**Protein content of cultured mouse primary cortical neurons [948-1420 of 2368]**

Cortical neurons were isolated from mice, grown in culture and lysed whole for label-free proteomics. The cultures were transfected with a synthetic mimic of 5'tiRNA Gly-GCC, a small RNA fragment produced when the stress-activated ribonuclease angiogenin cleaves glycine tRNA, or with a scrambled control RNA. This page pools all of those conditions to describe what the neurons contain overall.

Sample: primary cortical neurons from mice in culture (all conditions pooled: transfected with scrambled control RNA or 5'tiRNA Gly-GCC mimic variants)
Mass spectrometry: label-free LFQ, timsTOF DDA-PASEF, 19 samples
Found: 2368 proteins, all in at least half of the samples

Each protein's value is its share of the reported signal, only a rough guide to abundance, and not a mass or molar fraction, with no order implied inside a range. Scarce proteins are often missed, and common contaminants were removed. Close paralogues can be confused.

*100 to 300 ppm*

| Gene | Accession |
| --- | --- |
| Aacs | Q9D2R0 |
| Aarsd1 | Q3THG9 |
| Abce1 | P61222 |
| Abi2 | P62484 |
| Ablim1 | Q8K4G5 |
| Abr | Q5SSL4 |
| Acadsb | Q9DBL1 |
| Acsl3 | Q9CZW4 |
| Actbl2 | Q8BFZ3 |
| Actl6b | Q99MR0 |
| Actn4 | P57780 |
| Actr10 | Q9QZB7 |
| Add3 | Q9QYB5 |
| Adprh | P54923 |
| Adsl | P54822 |
| Adss2 | P46664 |
| Agk | Q9ESW4 |
| Ahcyl1 | Q80SW1 |
| Ahsa1 | Q8BK64 |
| Aimp1 | P31230 |
| Aldh1b1 | Q9CZS1 |
| Aldoc | P05063 |
| Anxa6 | P14824 |
| Anxa7 | Q07076 |
| Ap1m1 | P35585 |
| Ap2s1 | P62743 |
| Ap3d1 | O54774 |
| Ap3m2 | Q8R2R9 |
| Apba1 | B2RUJ5 |
| Apex1 | P28352 |
| Api5 | O35841 |
| Apoe | P08226 |
| Arcn1 | Q5XJY5 |
| Arhgap1 | Q5FWK3 |
| Arhgap35 | Q91YM2 |
| Arhgef7 | Q9ES28 |
| Arl3 | Q9WUL7 |
| Armc10 | Q9D0L7 |
| Armc6 | Q8BNU0 |
| Arrb1 | Q8BWG8 |
| Atad1 | Q9D5T0 |
| Atic | Q9CWJ9 |
| Atl1 | Q8BH66 |
| Atl2 | Q6PA06 |
| Atox1 | O08997 |
| Atp1b2 | P14231 |
| Atp2b4 | Q6Q477 |
| Atp8a1 | P70704 |
| Atp9a | O70228 |
| Atxn2l | Q7TQH0 |
| Bcap31 | Q61335 |
| Bin1 | O08539 |
| Blmh | Q8R016 |
| Bola2 | Q8BGS2 |
| Bpnt1 | Q9Z0S1 |
| Brk1 | Q91VR8 |
| Brox | Q8K2Q7 |
| Btf3l4 | Q9CQH7 |
| Bub3 | Q9WVA3 |
| Cadm1 | Q8R5M8 |
| Calu | O35887 |
| Camk2g | Q923T9 |
| Camk4 | P08414 |
| Capn2 | O08529 |
| Capn5 | O08688 |
| Cars1 | Q9ER72 |
| Cask | O70589 |
| Cbx3 | P23198 |
| Ccar2 | Q8VDP4 |
| Cds2 | Q99L43 |
| Cdv3 | Q4VAA2 |
| Cenpv | Q9CXS4 |
| Cep170 | Q6A065 |
| Chchd3 | Q9CRB9 |
| Chchd6 | Q91VN4 |
| Chl1 | P70232 |
| Chmp1a | Q921W0 |
| Chmp4b | Q9D8B3 |
| Chtop | Q9CY57 |
| Cirbp | P60824 |
| Cnbp | P53996 |
| Cnpy2 | Q9QXT0 |
| Copa | Q8CIE6 |
| Copb1 | Q9JIF7 |
| Copg1 | Q9QZE5 |
| Cops3 | O88543 |
| Cops6 | O88545 |
| Coro1b | Q9WUM3 |
| Cpne4 | Q8BLR2 |
| Cpne5 | Q8JZW4 |
| Cpsf7 | Q8BTV2 |
| Csde1 | Q91W50 |
| Csk | P41241 |
| Csnk1a1 | Q8BK63 |
| Csnk2a1 | Q60737 |
| Csnk2a2 | O54833 |
| Ctnnd2 | O35927 |
| Ctps1 | P70698 |
| Cttnbp2 | B9EJA2 |
| Cul5 | Q9D5V5 |
| Cyp51a1 | Q8K0C4 |
| Dbi | P31786 |
| Dctn5 | Q9QZB9 |
| Ddb1 | Q3U1J4 |
| Ddt | O35215 |
| Dhcr24 | Q8VCH6 |
| Dhx15 | O35286 |
| Dlgap4 | B1AZP2 |
| Dmtn | Q9WV69 |
| Dnaja1 | P63037 |
| Dnajc5 | P60904 |
| Dnajc6 | Q80TZ3 |
| Dnm3 | Q8BZ98 |
| Dpm3 | Q9D1Q4 |
| Dpp3 | Q99KK7 |
| Dpp6 | Q9Z218 |
| Dync1i1 | O88485 |
| Dync1li2 | Q6PDL0 |
| Edil3 | O35474 |
| Eftud2 | O08810 |
| Eif2s2 | Q99L45 |
| Eif2s3x | Q9Z0N1 |
| Eif3b | Q8JZQ9 |
| Eif3d | O70194 |
| Eif3g | Q9Z1D1 |
| Eif3h | Q91WK2 |
| Eif3i | Q9QZD9 |
| Eif3j1/Eif3j2 | Q3UGC7 |
| Eif3k | Q9DBZ5 |
| Eif3l | Q8QZY1 |
| Eif4e | P63073 |
| Eif4g1 | Q6NZJ6 |
| Eif4g2 | Q62448 |
| Eif6 | O55135 |
| Elavl2 | Q60899 |
| Elp1 | Q7TT37 |
| Emc2 | Q9CRD2 |
| Emc8 | O70378 |
| Emd | O08579 |
| Epm2aip1 | Q8VEH5 |
| Epn1 | Q80VP1 |
| Erc1 | Q99MI1 |
| Eri3 | Q8C460 |
| Etf1 | Q8BWY3 |
| Etfa | Q99LC5 |
| Etfb | Q9DCW4 |
| Evl | P70429 |
| Exoc8 | Q6PGF7 |
| Fads2 | Q9Z0R9 |
| Fam171b | Q14CH0 |
| Fam241b | Q9D882 |
| Fam98b | Q80VD1 |
| Fdft1 | P53798 |
| Fkbp8 | O35465 |
| Fsd1 | Q7TPM6 |
| Fth1 | P09528 |
| Ftl1 | P29391 |
| Fxr1 | Q61584 |
| G6pdx | Q00612 |
| Gaa | P70699 |
| Gabarapl2 | P60521 |
| Ganab | Q8BHN3 |
| Gatd3 | Q9D172 |
| Gdap1 | O88741 |
| Gdap1l1 | Q8VE33 |
| Gfap | P03995 |
| Git1 | Q68FF6 |
| Glg1 | Q61543 |
| Glo1 | Q9CPU0 |
| Glod4 | Q9CPV4 |
| Gm2a | Q60648 |
| Gmps | Q3THK7 |
| Gnaz | O70443 |
| Gnb4 | P29387 |
| Gnb5 | P62881 |
| Gng7 | Q61016 |
| Gorasp2 | Q99JX3 |
| Gpc1 | Q9QZF2 |
| Gps1 | Q99LD4 |
| Gpsm1 | Q6IR34 |
| Gpx4 | O70325 |
| Gria2 | P23819 |
| Grk2 | Q99MK8 |
| Grm5 | Q3UVX5 |
| Gstm5 | P48774 |
| Gucy1a1 | Q9ERL9 |
| Gucy1b1 | O54865 |
| Guk1 | Q64520 |
| Hddc2 | Q3SXD3 |
| Hnrnph2 | P70333 |
| Hnrnpll | Q921F4 |
| Hsd17b10 | O08756 |
| Hsd17b4 | P51660 |
| Huwe1 | Q7TMY8 |
| Iars1 | Q8BU30 |
| Ide | Q9JHR7 |
| Idh2 | P54071 |
| Iglon5 | Q8HW98 |
| Igsf3 | Q6ZQA6 |
| Impdh1 | P50096 |
| Impdh2 | P24547 |
| Inpp4a | Q9EPW0 |
| Ipo4 | Q8VI75 |
| Ipo5 | Q8BKC5 |
| Ipo7 | Q9EPL8 |
| Irgq | Q8VIM9 |
| Ist1 | Q9CX00 |
| Isyna1 | Q9JHU9 |
| Ivd | Q9JHI5 |
| Kctd12 | Q6WVG3 |
| Kif1a | P33173 |
| Kif3a | P28741 |
| Kif3b | Q61771 |
| Kif5b | Q61768 |
| Kifap3 | P70188 |
| Kpna3 | O35344 |
| Lamp2 | P17047 |
| Lancl1 | O89112 |
| Lars1 | Q8BMJ2 |
| Lgalsl | Q8VED9 |
| Lmna | P48678 |
| Lrp1 | Q91ZX7 |
| Lsm12 | Q9D0R8 |
| Luc7l2 | Q7TNC4 |
| Magoh/Magohb | P61327 |
| Manf | Q9CXI5 |
| Map2k1 | P31938 |
| Mapk8 | Q91Y86 |
| Mars1 | Q68FL6 |
| Mcts1 | Q9DB27 |
| Mgst3 | Q9CPU4 |
| Mien1 | Q9CQ86 |
| Mpdu1 | Q9R0Q9 |
| Mta2 | Q9R190 |
| Mtcl3 | Q6NZL0 |
| Mthfd1 | Q922D8 |
| Mtor | Q9JLN9 |
| Mvd | Q99JF5 |
| Myo18a | Q9JMH9 |
| Naa15 | Q80UM3 |
| Nagk | Q9QZ08 |
| Nans | Q99J77 |
| Nap1l1 | P28656 |
| Naxe | Q8K4Z3 |
| Ncam2 | O35136 |
| Ncoa5 | Q91W39 |
| Ndufa13 | Q9ERS2 |
| Ndufa6 | Q9CQZ5 |
| Ndufb11 | O09111 |
| Ndufb4 | Q9CQC7 |
| Ndufb7 | Q9CR61 |
| Ndufb9 | Q9CQJ8 |
| Ndufc2 | Q9CQ54 |
| Ndufs4 | Q9CXZ1 |
| Ndufs6 | P52503 |
| Ndufs7 | Q9DC70 |
| Ndufs8 | Q8K3J1 |
| Ndufv2 | Q9D6J6 |
| Necap1 | Q9CR95 |
| Nedd4 | P46935 |
| Nln | Q91YP2 |
| Nop56 | Q9D6Z1 |
| Nop58 | Q6DFW4 |
| Nova1 | Q9JKN6 |
| Npc2 | Q9Z0J0 |
| Ntrk2 | P15209 |
| Nucb1 | Q02819 |
| Nudt2 | P56380 |
| Nutf2 | P61971 |
| Opa1 | P58281 |
| Osbpl1a | Q91XL9 |
| Pacs1 | Q8K212 |
| Pacsin1 | Q61644 |
| Paip1 | Q8VE62 |
| Pc | Q05920 |
| Pcyt2 | Q922E4 |
| Pdap1 | Q3UHX2 |
| Pdhx | Q8BKZ9 |
| Pdxp | P60487 |
| Pfdn1 | Q9CWM4 |
| Pfdn5 | Q9WU28 |
| Pfdn6 | Q03958 |
| Pgm1 | Q9D0F9 |
| Phyhip | Q8K0S0 |
| Picalm | Q7M6Y3 |
| Pin1 | Q9QUR7 |
| Pitpnb | P53811 |
| Plaa | P27612 |
| Plec | Q9QXS1 |
| Plppr3 | Q7TPB0 |
| Plppr4 | Q7TME0 |
| Plxna1 | P70206 |
| Pmm1 | O35621 |
| Ppfia2 | Q8BSS9 |
| Ppfia3 | P60469 |
| Ppid | Q9CR16 |
| Ppil1 | Q9D0W5 |
| Ppm1a | P49443 |
| Ppm1e | Q80TL0 |
| Ppme1 | Q8BVQ5 |
| Ppp1cc | P63087 |
| Ppp2r5c | Q60996 |
| Ppp5c | Q60676 |
| Prkca | P20444 |
| Prkcg | P63318 |
| Prkra | Q9WTX2 |
| Prnp | P04925 |
| Prps1 | Q9D7G0 |
| Prrt1 | O35449 |
| Psmd4 | O35226 |
| Psmd9 | Q9CR00 |
| Psme1 | P97371 |
| Pspc1 | Q8R326 |
| Pten | O08586 |
| Ptn | P63089 |
| Ptpa | P58389 |
| Ptprd | Q64487 |
| Ptprs | B0V2N1 |
| Pum1 | Q80U78 |
| Pura | P42669 |
| Pycr2 | Q922Q4 |
| Rab12 | P35283 |
| Rab21 | P35282 |
| Rab31 | Q921E2 |
| Rab4a | P56371 |
| Rab4b | Q91ZR1 |
| Rab9b | Q8BHH2 |
| Rabgap1 | A2AWA9 |
| Rangap1 | P46061 |
| Rars1 | Q9D0I9 |
| Rbbp4 | Q60972 |
| Rdx | P26043 |
| Relch | Q148V7 |
| Rnps1 | Q99M28 |
| Rogdi | Q3TDK6 |
| Rps24 | P62849 |
| Rras2 | P62071 |
| Ruvbl1 | P60122 |
| Sacm1l | Q9EP69 |
| Sae1 | Q9R1T2 |
| Safb | D3YXK2 |
| Sap18 | O55128 |
| Sarm1 | Q6PDS3 |
| Scai | Q8C8N2 |
| Scp2 | P32020 |
| Sec14l1 | A8Y5H7 |
| Sec23a | Q01405 |
| Sec31a | Q3UPL0 |
| Sec61a2 | Q9JLR1 |
| Septin9 | Q80UG5 |
| Sf1 | Q64213 |
| Sf3a1 | Q8K4Z5 |
| Sf3b3 | Q921M3 |
| Sh3gl1 | Q62419 |
| Sh3glb1 | Q9JK48 |
| Shmt2 | Q9CZN7 |
| Slc12a5 | Q91V14 |
| Slc27a4 | Q91VE0 |
| Slc32a1 | O35633 |
| Slc6a1 | P31648 |
| Slc6a11 | P31650 |
| Slc8a1 | P70414 |
| Slc8a2 | Q8K596 |
| Smpd3 | Q9JJY3 |
| Sms | P97355 |
| Snap47 | Q8R570 |
| Snrnp200 | Q6P4T2 |
| Snrnp70 | Q62376 |
| Snrpb/Snrpn | P27048 |
| Snrpd3 | P62320 |
| Snrpf | P62307 |
| Snu13 | Q9D0T1 |
| Snx12 | O70493 |
| Snx2 | Q9CWK8 |
| Snx6 | Q6P8X1 |
| Spr | Q64105 |
| Src | P05480 |
| Srcin1 | Q9QWI6 |
| Srgap3 | Q812A2 |
| Srsf5 | O35326 |
| Strn4 | P58404 |
| Stt3a | P46978 |
| Sugt1 | Q9CX34 |
| Sv2b | Q8BG39 |
| Svop | Q8BFT9 |
| Syn3 | Q8JZP2 |
| Tbc1d24 | Q3UUG6 |
| Tbcd | Q8BYA0 |
| Tceal3 | Q8R0A5 |
| Tecr | Q9CY27 |
| Tfrc | Q62351 |
| Thop1 | Q8C1A5 |
| Tial1 | P70318 |
| Timm13 | P62075 |
| Timm50 | Q9D880 |
| Tiprl | Q8BH58 |
| Tmed10 | Q9D1D4 |
| Tmem30a | Q8VEK0 |
| Tmem65 | Q4VAE3 |
| Tmx1 | Q8VBT0 |
| Tmx2 | Q9D710 |
| Tomm40 | Q9QYA2 |
| Top1 | Q04750 |
| Tppp3 | Q9CRB6 |
| Tpr | F6ZDS4 |
| Trap1 | Q9CQN1 |
| Trappc3 | O55013 |
| Trim2 | Q9ESN6 |
| Trim3 | Q9R1R2 |
| Trim67 | Q505D9 |
| Tspan6 | O70401 |
| Tusc3 | Q8BTV1 |
| Twf1 | Q91YR1 |
| Txndc17 | Q9CQM5 |
| Txnrd1 | Q9JMH6 |
| U2af2 | P26369 |
| Ube2e3/Ube2e2/Ube2e1 | P52483 |
| Ube2i | P63280 |
| Ube2o | Q6ZPJ3 |
| Ube2z | Q3UE37 |
| Ufm1 | P61961 |
| Upf1 | Q9EPU0 |
| Uso1 | Q9Z1Z0 |
| Usp7 | Q6A4J8 |
| Vapb | Q9QY76 |
| Vars1 | Q9Z1Q9 |
| Vat1l | Q80TB8 |
| Vbp1 | P61759 |
| Vps28 | Q9D1C8 |
| Vps51 | Q3UVL4 |
| Vti1b | O88384 |
| Wars1 | P32921 |
| Wasf1 | Q8R5H6 |
| Wdr37 | Q8CBE3 |
| Wdr7 | Q920I9 |
| Xpo1 | Q6P5F9 |
| Ybx3 | Q9JKB3 |
| Ythdf3 | Q8BYK6 |
| Zc2hc1a | Q8BJH1 |
| Znf428 | Q8C1M2 |

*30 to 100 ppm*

| Gene | Accession |
| --- | --- |
| Acaa1a/Acaa1b | Q921H8 |
| Apmap | Q9D7N9 |
| Brsk1 | Q5RJI5 |
| Cbx5 | Q61686 |
| Dlg3 | P70175 |
| Epha5 | Q60629 |
| Fbl | P35550 |
| Fhl1 | P97447 |
| Gatm | Q9D964 |
| Mat2a | Q3THS6 |
| Metap1 | Q8BP48 |
| Naxd | Q9CZ42 |
| Ndufb5 | Q9CQH3 |
| Ndufb8 | Q9D6J5 |
| Pgap1 | Q3UUQ7 |
| Phgdh | Q61753 |
| Prkar2a | P12367 |
| Ptpn11 | P35235 |
| Raly | Q64012 |
| Rap1gap | A2ALS5 |
| Reep2 | Q8VCD6 |
| Rhof | Q8BYP3 |
| Sf3b1 | Q99NB9 |
| Shroom2 | A2ALU4 |
| Snx4 | Q91YJ2 |
| Srr | Q9QZX7 |
| Srrt | Q99MR6 |
| Stau2 | Q8CJ67 |
| Tma7 | Q8K003 |
| Tnpo2 | Q99LG2 |
| Uchl5 | Q9WUP7 |
| Usp14 | Q9JMA1 |
| Zbtb18 | Q9WUK6 |